## Additional positive-mode metabolites in benign human prostate tissue adjacent to prostate cancer

Benign prostate tissue from next to prostate cancers was extracted, and the aqueous fraction was measured with a targeted HILIC triple-quadrupole panel in positive ion mode. This set covers one-carbon and methyl-donor metabolism, creatine synthesis and several vitamins.

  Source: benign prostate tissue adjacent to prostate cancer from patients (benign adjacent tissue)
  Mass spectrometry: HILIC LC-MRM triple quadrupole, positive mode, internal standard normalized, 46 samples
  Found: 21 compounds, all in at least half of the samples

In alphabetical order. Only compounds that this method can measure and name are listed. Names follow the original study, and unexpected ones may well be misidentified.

  5'-Methylthioadenosine
  Adenosine
  Aminoadipic acid
  Aspartic acid
  Betaine
  Betaine aldehyde
  CAR 5:0
  Creatine
  Glycerophosphocholine
  Guanidoacetic acid
  Homovanillic acid
  Imidazole
  Indole
  Methionine
  N-Acetylglucosamine
  Pantothenic acid
  Propionylcarnitine
  Riboflavin
  S-Adenosylmethionine
  S-Methylcysteine
  Xanthine

Many of the targets belong to methyl-group metabolism: methionine, S-adenosylmethionine, 5'-methylthioadenosine, betaine and its precursor betaine aldehyde. The creatine pathway is represented by guanidinoacetic acid and creatine, and the vitamins by riboflavin and pantothenic acid.